**Cell envelope fraction of Corynebacterium diphtheriae grown under low iron (1 to 236 of 1183)**

Toxigenic Corynebacterium diphtheriae strain 1737 was grown to log phase in a defined, iron-poor medium. The cells were sonicated, and the material that pelleted at 22,000 g and survived repeated washing was taken as the cell envelope. In corynebacteria the envelope includes the plasma membrane, the peptidoglycan–arabinogalactan wall and an outer mycolic acid layer.

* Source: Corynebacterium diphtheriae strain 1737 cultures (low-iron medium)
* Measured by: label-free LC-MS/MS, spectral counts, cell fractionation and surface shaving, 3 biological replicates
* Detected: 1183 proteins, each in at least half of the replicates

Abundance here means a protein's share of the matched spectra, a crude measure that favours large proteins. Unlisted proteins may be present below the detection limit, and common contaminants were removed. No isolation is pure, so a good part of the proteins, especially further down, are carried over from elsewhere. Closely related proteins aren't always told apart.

| rank | gene | protein id | protein name | share (ppm) |
| --- | --- | --- | --- | --- |
| 1 | tuf | Q6NJD5 | Elongation factor Tu | 16000 |
| 2 | fas | Q6NFP1 | Enoyl-CoA hydratase 2 | 16000 |
| 3 | rpoC | Q6NJF6 | DNA-directed RNA polymerase subunit beta' | 10000 |
| 4 | fusA | Q6NJD6 | Elongation factor G | 7900 |
| 5 | pyc | Q6NIX0 | Pyruvate carboxylase | 7400 |
| 6 | DIP2190 | Q6NES7 | Putative polyketide synthase subunit | 7100 |
| 7 | rpsA | Q6NHI9 | 30S ribosomal protein S1 | 6800 |
| 8 | rpoB | P60280 | DNA-directed RNA polymerase subunit beta | 6700 |
| 9 | dnaK | Q6NEY9 | Chaperone protein DnaK | 6000 |
| 10 | ChtC | Q6NJ90 | Putative membrane protein | 6000 |
| 11 | accBC | Q6NIW7 | Biotin carboxylase | 5900 |
| 12 | irp6A | Q6NKC5 | Ferrisiderophore receptor Irp6A | 5700 |
| 13 | HbpA | Q6NEE5 | Putative membrane protein | 5600 |
| 14 | odhA | Q6NHX8 | 2-oxoglutarate dehydrogenase, E1 and E2 components | 5500 |
| 15 | carB | Q6NH16 | Carbamoyl-phosphate synthase large chain | 5400 |
| 16 | DIP0534 | Q6NJ78 | Putative sugar-binding secreted protein | 5400 |
| 17 | atpA | Q6NHT1 | ATP synthase subunit alpha | 5400 |
| 18 | rplB | P60400 | Large ribosomal subunit protein uL2 | 4900 |
| 19 | aceE | Q6NG46 | Pyruvate dehydrogenase E1 component | 4800 |
| 20 | icd | Q6NIY5 | Isocitrate dehydrogenase | 4700 |
| 21 | ChtA | Q6NGJ3 | Putative membrane protein | 4500 |
| 22 | rpsB | Q6NGK5 | Small ribosomal subunit protein uS2 | 4500 |
| 23 | DIP2128 | Q6NEY1 | Putative substrate-binding transport protein | 4100 |
| 24 | adhA | Q6NEZ5 | Alcohol dehydrogenase | 4000 |
| 25 | groEL2 | Q6NF74 | Chaperonin GroEL 2 | 3900 |
| 26 | secA1 | Q6NIR8 | Protein translocase subunit SecA 1 | 3800 |
| 27 | clpB | Q6NF05 | Chaperone protein ClpB | 3800 |
| 28 | topA | Q6NJR6 | DNA topoisomerase 1 | 3800 |
| 29 | rplC | P60453 | Large ribosomal subunit protein uL3 | 3800 |
| 30 | tkt | Q6NH43 | Transketolase | 3700 |
| 31 | ettA | Q6NFT3 | Energy-dependent translational throttle protein EttA | 3700 |
| 32 | acn | Q6NH63 | Aconitate hydratase A | 3600 |
| 33 | fumC | Q6NI41 | Fumarate hydratase class II | 3600 |
| 34 | DIP1782 | Q6NFV4 | Putative RNA-associated protein | 3600 |
| 35 | argG | P61521 | Argininosuccinate synthase | 3500 |
| 36 | DIP0615 | Q6NJ01 | Putative ABC transport system exported protein | 3500 |
| 37 | DIP2276 | Q6NEJ7 | UspA domain-containing protein | 3500 |
| 38 | pnp | Q6NGP1 | Polyribonucleotide nucleotidyltransferase | 3400 |
| 39 | DIP2116 | Q6NEZ3 | Putative membrane anchored protein | 3400 |
| 40 | CirA | Q6NJ89 | Putative membrane protein | 3300 |
| 41 | DIP0659 | Q6NIV7 | Putative membrane protein | 3300 |
| 42 | DIP0324 | Q6NJR9 | Putative secreted protein | 3300 |
| 43 | groEL1 | Q6NJ37 | Chaperonin GroEL 1 | 3300 |
| 44 | rpsQ | Q6NJC6 | Small ribosomal subunit protein uS17 | 3200 |
| 45 | DIP2130 | Q6NEX9 | Putative phosphoribosylformylglycinamidine synthase | 3200 |
| 46 | tpiA | Q6NH37 | Triosephosphate isomerase | 3200 |
| 47 | rpsD | Q6NJ64 | Small ribosomal subunit protein uS4 | 3200 |
| 48 | ptsI | Q6NGS6 | Phosphoenolpyruvate-protein phosphotransferase | 3100 |
| 49 | glyA | Q6NI47 | Serine hydroxymethyltransferase | 3100 |
| 50 | atpD | Q6NHS9 | ATP synthase subunit beta | 3100 |
| 51 | ftsH | Q6NF92 | ATP-dependent zinc metalloprotease FtsH | 3100 |
| 52 | DIP2189 | Q6NES8 | Putative polyketide synthase | 3100 |
| 53 | clpC | Q6NFB1 | ATP-dependent Clp protease ATP-binding subunit | 3000 |
| 54 | DIP0733 | Q6NIN5 | UPF0182 protein DIP0733 | 3000 |
| 55 | rnj | Q6NGP5 | Ribonuclease J | 3000 |
| 56 | cat1 | Q6NFI6 | Succinyl-CoA:Coenzyme A transferase | 2900 |
| 57 | aspA | Q6NH86 | Aspartate ammonia-lyase | 2900 |
| 58 | purH | Q6NID8 | Bifunctional purine biosynthesis protein PurH | 2900 |
| 59 | serS | Q6NEN2 | Serine--tRNA ligase | 2900 |
| 60 | DIP0582 | Q6NJ31 | Putative iron transport system binding (Secreted) protein | 2900 |
| 61 | fba | Q6NF15 | Fructose-bisphosphate aldolase | 2900 |
| 62 | DIP1295 | Q6NH51 | SufBD_N domain-containing protein | 2800 |
| 63 | guaB | Q6NJ33 | Inosine-5'-monophosphate dehydrogenase | 2800 |
| 64 | rplU | Q6NFV5 | Large ribosomal subunit protein bL21 | 2800 |
| 65 | deaD | Q6NHW2 | ATP-dependent RNA helicase DeaD | 2800 |
| 66 | DIP2115 | Q6NEZ4 | Putative aldehyde dehydrogenase | 2800 |
| 67 | pheT | Q6NHH1 | Phenylalanine--tRNA ligase beta subunit | 2800 |
| 68 | glpD | Q6NEN5 | Putative glycerol-3-phosphate dehydrogenase | 2800 |
| 69 | DIP1062 | Q6NHR9 | Putative iron-siderophore uptake system exported solute-binding component | 2800 |
| 70 | pckG | Q6NET5 | Phosphoenolpyruvate carboxykinase [GTP] | 2700 |
| 71 | gyrA | Q6NKK9 | DNA gyrase subunit A | 2700 |
| 72 | DIP0956 | Q6NI23 | Putative peptide transport system secreted protein | 2700 |
| 73 | valS | Q6NFV0 | Valine--tRNA ligase | 2700 |
| 74 | DIP1294 | Q6NH52 | SUF system FeS cluster assembly SufBD core domain-containing protein | 2600 |
| 75 | DIP0115 | Q6NKB8 | Inos-1-P_synth domain-containing protein | 2600 |
| 76 | ileS | Q6NGD7 | Isoleucine--tRNA ligase | 2600 |
| 77 | rpsC | Q6NJC9 | Small ribosomal subunit protein uS3 | 2600 |
| 78 | DIP1552 | Q6NGG5 | Alpha-1,4 glucan phosphorylase | 2600 |
| 79 | DIP0371 | Q6NJM7 | Putative succinate dehydrogenase | 2600 |
| 80 | HtaB | Q6NIY7 | Membrane protein | 2500 |
| 81 | DIP0515 | Q6NJ97 | Putative transport system secreted protein | 2500 |
| 82 | DIP0386 | Q6NJL5 | Putative ligase | 2500 |
| 83 | atpF | Q6NHT3 | ATP synthase subunit b | 2500 |
| 84 | gltA | Q6NIJ0 | Citrate synthase | 2500 |
| 85 | ftsZ | Q6NGD1 | Cell division protein FtsZ | 2400 |
| 86 | rplV | Q6NJD0 | Large ribosomal subunit protein uL22 | 2400 |
| 87 | gyrB | Q6NKL3 | DNA gyrase subunit B | 2400 |
| 88 | rho | Q6NHU1 | Transcription termination factor Rho | 2400 |
| 89 | DIP0162 | Q6NK75 | Putative oxidoreductase, FAD-binding | 2400 |
| 90 | ndh | Q6NHC1 | NADH dehydrogenase | 2400 |
| 91 | DIP2209 | Q6NEQ8 | Type I-E CRISPR-associated protein Cas7/Cse4/CasC | 2300 |
| 92 | DIP1890 | Q6NFJ8 | Cysteine synthase | 2300 |
| 93 | pdxS | P60800 | Pyridoxal 5'-phosphate synthase subunit PdxS | 2300 |
| 94 | cas9 | Q6NKI3 | CRISPR-associated endonuclease Cas9 | 2300 |
| 95 | aspS | Q6NGZ4 | Aspartate--tRNA(Asp/Asn) ligase | 2300 |
| 96 | pta | Q6NF46 | Phosphate acetyltransferase | 2300 |
| 97 | cobN | Q6NHB1 | Putative cobalamin biosynthesis related protein | 2200 |
| 98 | ChtB | Q6NGJ4 | Putative membrane protein | 2200 |
| 99 | rpsJ | Q6NJD3 | Small ribosomal subunit protein uS10 | 2200 |
| 100 | DIP2162 | Q6NEV3 | Putative ABC transport system, solute-binding protein | 2200 |
| 101 | rplI | Q6NEI5 | Large ribosomal subunit protein bL9 | 2200 |
| 102 | DIP0539 | Q6NJ73 | Putative sugar ABC transport syste ATP-binding protein | 2200 |
| 103 | qcrA | Q6NGA2 | Cytochrome bc1 complex Rieske iron-sulfur subunit | 2200 |
| 104 | bipA | Q6NI11 | 50S ribosomal subunit assembly factor BipA | 2200 |
| 105 | rpsE | Q6NJ85 | Small ribosomal subunit protein uS5 | 2200 |
| 106 | glyS | Q6NG25 | Glycine--tRNA ligase | 2100 |
| 107 | rpsG | Q6NJD7 | Small ribosomal subunit protein uS7 | 2100 |
| 108 | pccB | Q6NES9 | Propionyl-CoA carboxylase complex B subunit | 2100 |
| 109 | DIP0959 | Q6NI20 | Putative peptide ABC transport system ATP-binding protein | 2100 |
| 110 | nrdE | Q6NFM0 | Ribonucleoside-diphosphate reductase | 2100 |
| 111 | pyk | Q6NGG4 | Pyruvate kinase | 2100 |
| 112 | rplA | Q6NJG9 | Large ribosomal subunit protein uL1 | 2100 |
| 113 | serA | Q6NHM8 | D-3-phosphoglycerate dehydrogenase | 2100 |
| 114 | rplW | Q6NJD2 | Large ribosomal subunit protein uL23 | 2000 |
| 115 | lpd | Q6NJN0 | Dihydrolipoyl dehydrogenase | 2000 |
| 116 | pgk | P62411 | Phosphoglycerate kinase | 2000 |
| 117 | leuS | Q6NEF5 | Leucine--tRNA ligase | 2000 |
| 118 | tgt | Q6NJZ0 | Queuine tRNA-ribosyltransferase | 1900 |
| 119 | gatA | Q6NHQ1 | Glutamyl-tRNA(Gln) amidotransferase subunit A | 1900 |
| 120 | DIP0586 | Q6NJ27 | Putative siderophore biosynthesis related protein | 1900 |
| 121 | DIP1494 | Q6NGL7 | Putative glutathione reductase | 1900 |
| 122 | pccB2 | Q6NIV6 | Propionyl-CoA carboxylase beta chain 2 | 1900 |
| 123 | hmuT | Q6NIZ0 | Iron-related transport system receptor protein | 1800 |
| 124 | DIP2287 | Q6NEI7 | Putative integral membrane transport protein | 1800 |
| 125 | DIP0682 | Q6NIT4 | Putative mannose-1-phosphate guanyltransferase | 1800 |
| 126 | DIP2060 | Q6NF41 | Putative membrane protein | 1800 |
| 127 | DIP1276 | Q6NH70 | Putative secreted protein | 1800 |
| 128 | pdhC | Q6NG88 | Dihydrolipoamide acetyltransferase component of pyruvate dehydrogenase complex | 1800 |
| 129 | DIP1031 | Q6NHU9 | Putative iron-sulfur protein | 1800 |
| 130 | thrA | Q6NHU4 | Homoserine dehydrogenase | 1800 |
| 131 | argS | Q6NHU6 | Arginine--tRNA ligase | 1800 |
| 132 | pheS | Q6NHH2 | Phenylalanine--tRNA ligase alpha subunit | 1800 |
| 133 | guaA | P60499 | GMP synthase [glutamine-hydrolyzing] | 1800 |
| 134 | DIP1086 | Q6NHP5 | Putative iron transport system exported solute-binding component | 1800 |
| 135 | infB | Q6NGN2 | Translation initiation factor IF-2 | 1800 |
| 136 | DIP2286 | Q6NEI8 | Putative cation-transporting P-type ATPase | 1800 |
| 137 | glmS | Q6NG33 | Glutamine--fructose-6-phosphate aminotransferase [isomerizing] | 1800 |
| 138 | dtxR | P0DJL7 | Diphtheria toxin repressor | 1800 |
| 139 | rplR | Q6NJ86 | Large ribosomal subunit protein uL18 | 1800 |
| 140 | DIP1672 | Q6NG59 | CHAD domain-containing protein | 1700 |
| 141 | pccB1 | Q6NIV8 | Propionyl CoA carboxylase beta chain 1 | 1700 |
| 142 | DIP1293 | Q6NH53 | Putative ABC transport system, ATP-binding subunit | 1700 |
| 143 | ychF | Q6NI31 | Ribosome-binding ATPase YchF | 1700 |
| 144 | sbm | Q6NH74 | Putative methylmalonyl-CoA mutase large subunit | 1700 |
| 145 | rpoA | Q6NJ63 | DNA-directed RNA polymerase subunit alpha | 1700 |
| 146 | DIP1389 | Q6NGW1 | Putative secreted protein | 1700 |
| 147 | DIP0784 | Q6NIJ1 | Phosphoserine transaminase | 1700 |
| 148 | qcrB | Q6NGA3 | Cytochrome bc1 complex cytochrome b subunit | 1700 |
| 149 | tal | Q6NH42 | Transaldolase | 1700 |
| 150 | gatB | P61342 | Aspartyl/glutamyl-tRNA(Asn/Gln) amidotransferase subunit B | 1700 |
| 151 | rpsH | Q6NJ88 | Small ribosomal subunit protein uS8 | 1700 |
| 152 | lpdA | Q6NIX1 | Dihydrolipoamide dehydrogenase | 1700 |
| 153 | DIP1798 | Q6NFT8 | Aminopeptidase N | 1600 |
| 154 | rpsP | P62228 | Small ribosomal subunit protein bS16 | 1600 |
| 155 | DIP0762 | Q6NIK7 | Methyltransferase type 11 domain-containing protein | 1600 |
| 156 | glgX | Q6NGF3 | Glycogen operon protein | 1600 |
| 157 | thrS | Q6NGW2 | Threonine--tRNA ligase | 1600 |
| 158 | glf | Q6NER4 | UDP-galactopyranose mutase | 1600 |
| 159 | DIP1725 | Q6NG09 | Putative long-chain-fatty-acid-CoA ligase | 1600 |
| 160 | ptsG | Q6NHI6 | PTS system, glucose-specific IIABC component | 1600 |
| 161 | DIP0513 | Q6NJ99 | Putative oligopeptide transport system (Integral membrane and ATP-binding proteins) | 1600 |
| 162 | asd | Q6NJW4 | Aspartate-semialdehyde dehydrogenase | 1600 |
| 163 | pgi | Q6NIE5 | Glucose-6-phosphate isomerase | 1600 |
| 164 | alaS | P61699 | Alanine--tRNA ligase | 1500 |
| 165 | DIP0651 | Q6NIW5 | DUF6815 domain-containing protein | 1500 |
| 166 | rplS | Q6NGI8 | Large ribosomal subunit protein bL19 | 1500 |
| 167 | rplO | Q6NJ83 | Large ribosomal subunit protein uL15 | 1500 |
| 168 | thrC | Q6NG64 | Threonine synthase | 1500 |
| 169 | DIP2331 | Q6NEE4 | Putative aldehyde dehydrogenase | 1500 |
| 170 | thiC | P61424 | Phosphomethylpyrimidine synthase | 1500 |
| 171 | pgm | Q6NFK5 | Phosphoglucomutase (alpha-D-glucose-1,6-bisphosphate-dependent) | 1500 |
| 172 | DIP2329 | Q6NEE6 | Conserved integral membrane protein | 1500 |
| 173 | murF | Q6NGC4 | UDP-N-acetylmuramoyl-tripeptide--D-alanyl-D-alanine ligase | 1500 |
| 174 | DIP0939 | Q6NI40 | Fructose-1,6-bisphosphatase | 1500 |
| 175 | DIP2036 | Q6NF64 | Putative membrane protein | 1500 |
| 176 | DIP2014 | Q6NF80 | Putative membrane-anchored protein | 1500 |
| 177 | secA2 | Q6NHD5 | Protein translocase subunit SecA 2 | 1500 |
| 178 | parB | Q6NEA0 | Putative chromosome partitioning protein | 1500 |
| 179 | cstA1 | Q6NFT0 | Carbon starvation protein | 1400 |
| 180 | ligA | Q6NHQ4 | DNA ligase | 1400 |
| 181 | DIP2319 | Q6NEF6 | Superoxide dismutase | 1400 |
| 182 | DIP1032 | Q6NHU8 | Putative oxididoreductase subunit | 1400 |
| 183 | DIP0639 | Q6NIX7 | Primosomal protein | 1400 |
| 184 | DIP2312 | Q6NEG2 | Type I restriction enzyme endonuclease subunit | 1400 |
| 185 | lysU | Q6NFA7 | Lysine--tRNA ligase | 1400 |
| 186 | DIP0736 | Q6NIN2 | Putative protease | 1400 |
| 187 | DIP2171 | Q6NEU4 | Putative exported protein | 1400 |
| 188 | aroC | Q6NH02 | Chorismate synthase | 1300 |
| 189 | rplD | P61062 | Large ribosomal subunit protein uL4 | 1300 |
| 190 | adk | Q6NJ71 | Adenylate kinase | 1300 |
| 191 | csp1 | Q6NES4 | Putative secreted antigen | 1300 |
| 192 | glpK | Q6NEN7 | Glycerol kinase | 1300 |
| 193 | DIP1885 | Q6NFK3 | Putative ABC transport system permease protein | 1300 |
| 194 | pyrE | Q6NF12 | Orotate phosphoribosyltransferase | 1300 |
| 195 | hpf | Q6NIR9 | Ribosome hibernation promoting factor | 1300 |
| 196 | ctaC | Q6NG98 | Cytochrome c oxidase subunit 2 | 1300 |
| 197 | DIP0161 | Q6NK76 | Putative oxidoreductase | 1300 |
| 198 | rplE | Q6NJC1 | Large ribosomal subunit protein uL5 | 1300 |
| 199 | DIP1858 | Q6NFM9 | Nicotinate phosphoribosyltransferase | 1300 |
| 200 | DIP0154 | Q6NK83 | Putative endopeptidase | 1300 |
| 201 | DIP2056 | Q6NF45 | Putative ferredoxin/ferredoxin-NADP reductase | 1300 |
| 202 | DIP1273 | Q6NH73 | Putative methylmalonyl-CoA mutase small subunit | 1300 |
| 203 | dirA | Q6NGT3 | Alkyl hydroperoxide reductase C | 1300 |
| 204 | ribA | Q6NH28 | Riboflavin biosynthesis protein RibBA | 1300 |
| 205 | DIP2058 | Q6NF43 | Putative purine phosphoribosyltransferase | 1200 |
| 206 | proS | Q6NGM7 | Proline--tRNA ligase | 1200 |
| 207 | DIP1728 | Q6NG06 | Putative peptidase | 1200 |
| 208 | ilvA | Q3V7T6 | L-threonine dehydratase | 1200 |
| 209 | eno | Q6NI61 | Enolase | 1200 |
| 210 | trxB | Q6NEA3 | Thioredoxin reductase | 1200 |
| 211 | murD | Q6NGC6 | UDP-N-acetylmuramoylalanine--D-glutamate ligase | 1200 |
| 212 | pepA | Q6NG90 | Probable cytosol aminopeptidase | 1200 |
| 213 | atpH | Q6NHT2 | ATP synthase subunit delta | 1200 |
| 214 | narG | Q6NJA9 | Nitrate reductase (quinone) | 1200 |
| 215 | DIP0512 | Q6NJA0 | Putative oligopeptide transport system ATP-binding protein | 1200 |
| 216 | efp | Q6NH07 | Elongation factor P | 1200 |
| 217 | hisS | P60914 | Histidine--tRNA ligase | 1200 |
| 218 | hemC | Q6NJK0 | Porphobilinogen deaminase | 1200 |
| 219 | ispG | Q6NGL3 | 4-hydroxy-3-methylbut-2-en-1-yl diphosphate synthase (flavodoxin) | 1200 |
| 220 | rplJ | Q6NJG6 | Large ribosomal subunit protein uL10 | 1200 |
| 221 | lysC | Q6NJW6 | Aspartokinase | 1200 |
| 222 | DIP1705 | Q6NG28 | Putative secreted protein | 1200 |
| 223 | DIP2294 | Q6NEI0 | Peptidoglycan glycosyltransferase | 1200 |
| 224 | polA | Q6NHJ1 | DNA polymerase I | 1200 |
| 225 | prfB | Q6NIM2 | Peptide chain release factor 2 | 1200 |
| 226 | lepA | P60931 | Elongation factor 4 | 1200 |
| 227 | murA | Q6NFK1 | UDP-N-acetylglucosamine 1-carboxyvinyltransferase | 1200 |
| 228 | purB | Q6NFG3 | Adenylosuccinate lyase | 1200 |
| 229 | argH | Q6NHG4 | Argininosuccinate lyase | 1200 |
| 230 | rpsK | Q6NJ65 | Small ribosomal subunit protein uS11 | 1200 |
| 231 | ldh | P62050 | L-lactate dehydrogenase | 1100 |
| 232 | DIP0169 | Q6NK68 | Putative secreted protein | 1100 |
| 233 | murE | Q6NGC3 | UDP-N-acetylmuramoyl-L-alanyl-D-glutamate--2,6-diaminopimelate ligase | 1100 |
| 234 | pknB | Q6NKH3 | Non-specific serine/threonine protein kinase | 1100 |
| 235 | DIP1341 | Q6NH06 | Putative metallopeptidase | 1100 |
| 236 | pyrC | Q6NH14 | Dihydroorotase | 1100 |

The list includes transporters, the translocase SecA1, the protease FtsH and the surface iron and heme receptors Irp6A, HbpA, ChtA and ChtC. It also includes EF-Tu, RNA polymerase subunits, ribosomal proteins and the large fatty acid synthase. A pellet spun this way collects ribosomes and other large complexes along with membranes, so it is a crude envelope preparation.